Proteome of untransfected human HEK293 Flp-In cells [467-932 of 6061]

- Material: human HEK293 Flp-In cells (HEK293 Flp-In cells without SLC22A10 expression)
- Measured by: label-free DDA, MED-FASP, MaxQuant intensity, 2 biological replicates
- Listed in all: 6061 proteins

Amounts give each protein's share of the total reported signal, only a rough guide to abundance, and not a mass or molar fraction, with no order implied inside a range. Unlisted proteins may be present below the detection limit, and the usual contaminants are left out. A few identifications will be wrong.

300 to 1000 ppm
- AARS1
- ANKLE2
- APEX1
- APRT
- ATP5MG
- ATP5PD
- BANF1
- BRD2
- CACYBP
- CAD
- CALU
- CAP1
- CAPZB
- CBX5
- CCDC47
- CEBPZ
- CHCHD3
- COX5B
- DDOST
- DDX23
- DDX46
- DDX50
- DKC1
- EEA1
- EIF2S3
- EIF3B
- EIF3E
- EIF3L
- ESD
- ESYT1
- FABP5
- GLO1
- GNAI2
- GNL3
- GRPEL1
- HADHB
- HK1
- HPRT1
- HYOU1
- IARS2
- IDH2
- KARS1
- KIF5B
- LCP1
- LGALS3BP
- MACF1
- MACROH2A2
- MARS1
- MIF
- MT-CO2
- MTREX
- MYL6
- NDUFS1
- NOC2L
- NOC3L
- NUP93
- NUP98
- PDCD5
- PDHB
- PLEC
- PLRG1
- PLS3
- PNP
- PNPT1
- POLDIP3
- PPIF
- PRDX4
- PRMT5
- PRPF40A
- PSMA7
- PSMC3
- PSMD1
- PWP2
- QARS1
- RAB5C
- RAD50
- RALY
- RANGAP1
- RAP1B/RAP1BL
- RBM17
- RBM25
- RBM39
- RBM8A
- RCC2
- RPL15
- RPL24
- RPL35
- RPS15
- RPS24
- RPS25
- RPS26
- RTCB
- SAFB2
- SDHB
- SEC63
- SLC16A1
- SLC1A5
- SLC25A1
- SLC25A11
- SMARCC2
- SNRNP40
- SNRPA
- SNRPE
- SNW1
- SON
- SRRT
- SRSF10
- SRSF6
- ST13/ST13P5/ST13P4
- SUCLA2
- SUPT5H
- TBL3
- TCERG1
- TFRC
- THOC2
- TLN1
- TNPO1
- TOMM70
- TOP2B
- TUBB8/TUBB8B
- TXN
- U2AF1
- UBA2
- UBE2I
- UBE2N
- UQCRC2
- UQCRFS1/UQCRFS1P1
- VCL
- WDR36
- WDR43
- XRN2
- YARS1
- ZFR
- ZNF326

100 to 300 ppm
- ABCE1
- ABCF1
- ACADM
- ACADVL
- ACAT2
- ACSL3
- ACTL6A
- ACTN1
- AFG3L2
- AGK
- AGPS
- AKR1B1
- ALDH1B1
- ALDH2
- ALDH3A2
- ALDH5A1
- ALDH9A1
- ANP32B
- ANP32E
- ANXA11
- ANXA7
- AP1B1
- AP2B1
- API5
- APMAP
- ATP2B1
- ATP5IF1
- ATP5ME
- BASP1
- BAZ1B
- BCAP31
- BMS1
- BOP1
- BTF3
- BUB3
- CAPRIN1
- CAPZA1
- CAT
- CBR1
- CBX1
- CCAR1
- CCAR2
- CDC73
- CENPV
- CHERP
- CHTOP
- CIRBP
- CKMT1A
- CLIC1
- CNDP2
- COA3
- COPA
- COPB1
- COPB2
- CORO1C
- COX5A
- CPSF6
- CRYBG1
- CRYZ
- CSDE1
- CTPS1
- CUL4B
- CYB5B
- CYCS
- CYP51A1
- DARS2
- DAZAP1
- DBN1
- DCXR
- DDX27
- DDX39A
- DDX47
- DDX54
- DHX30
- DIABLO
- DLAT
- DNM1L
- DSG2
- DYNLL2
- EBNA1BP2
- ECI2
- EIF2S1
- EIF2S2
- EIF3D
- EIF3I
- EIF3K
- EIF3M
- EIF4B
- EIF4H
- EMC1
- EPB41L3
- EPHX1
- ERO1A
- ERP29
- ERP44
- ETF1
- EWSR1
- EXOSC10
- FAF2
- FAM98B
- FANCI
- FARSB
- FECH
- FEN1
- FH
- FHL1
- FKBP1A
- FKBP8
- FLOT1
- FLOT2
- FUBP3
- G3BP1
- GGH
- GLOD4
- GLRX3
- GMPS
- GNB1
- GNG5
- GPD2
- GSPT1/GSPT2
- GSTO1
- GSTP1
- H2BC26
- H3BN98 – 40S ribosomal protein S15a
- HADH
- HARS1
- HCFC1
- HDGF
- HDLBP
- HEXB
- HINT1
- HMGB2
- HMGCS1
- HSD17B12
- HSPA6
- IDH3B
- IGF2BP3
- IK
- IPO7
- ITGB1
- ITPR3
- JUP
- KPNA3
- KRT18
- LAP3
- LIN7C
- LMAN2
- LUC7L3
- LYAR
- MAGOH
- MAP4
- MAPRE1
- MAT2A
- MFAP1
- MIA3
- MLEC
- MOGS
- MRTO4
- MSN
- MTA1
- MTCH2
- MTFR1
- MTHFD1L
- MYO6
- NARS1
- NCBP1
- NDRG1
- NDUFS2
- NDUFS3
- NIFK
- NKRF
- NOC4L
- NOL11
- NOMO2/NOMO3
- NOP14
- NPM3
- NSF
- NSUN2
- NT5DC2
- NUDT21
- NUP107
- NUP133
- NUP153
- NUP160
- NUP214
- NUP50
- NUP62
- OLA1
- OPA1
- OXCT1
- PABPC4
- PABPN1
- PBRM1
- PDCD6IP
- PDHA1
- PDLIM1
- PDS5A
- PDS5B
- PELP1
- PES1
- PFAS
- PGAM5
- PITRM1
- PLAA
- POLR1E
- POLR2A
- POR
- PPM1G
- PPP1CC
- PPP2CB
- PRDX5
- PRP4K
- PRPS1
- PSAT1
- PSMA1
- PSMA4
- PSMA5
- PSMA6
- PSMB1
- PSMB5
- PSMC1
- PSMC2
- PSMC4
- PSMC5
- PSMC6
- PSMD11
- PSMD13
- PSMD2
- PSMD3
- PSME1
- PSPC1
- PTMA
- PUM3
- PYCR2
- PYGL
- RAB6A
- RAD21
- RBM10
- RBM28
- RCN1
- RIF1
- RNPS1
- RPA1
- RPL26L1
- RPL35A
- RPS10
- RPS21
- RPS27L
- RRBP1
- RRS1
- RTN4
- RTRAF
- SAE1
- SAP18
- SARS1
- SART1
- SCP2
- SF1
- SF3A2
- SF3B4
- SIN3A
- SLC25A13
- SLC3A2
- SMARCA4
- SMC4
- SMCHD1
- SMU1
- SNRPF
- SOD2
- SPEN
- SPTY2D1
- SRM
- SRP14
- SRP9
- SRPRB
- SRRM1
- SRSF5
- SSBP1
- STAG2
- STRAP
- STT3A
- SUCLG1
- SUMO2/SUMO4/SUMO3
- SUPT6H
- SYMPK
- SYNE2
- TACO1
- TAF15
- TALDO1
- TBCB
- TECR
- TEX10
- TFAM
- THOC3
- TIMM44
- TM9SF3
- TMED10
- TMED2
- TMX1
- TOMM22
- TOMM40
- TP53
- TPM3
- TPX2
- TRA2B
- TRIM4
- TSFM
- TST
- TTLL12
- TUBB2B
- UBTF
- UFL1
- UGGT1
- UHRF1
- UQCRB
- USP39
- USP7
- USP9X
- UTP14A
- UTP15
- UTP18
- UTP20
- VAPB
- VPS35
- WDR12
- WDR75
- WNK3
- XPO5
- YBX3
- YWHAH
- ZC3H14
- ZNF318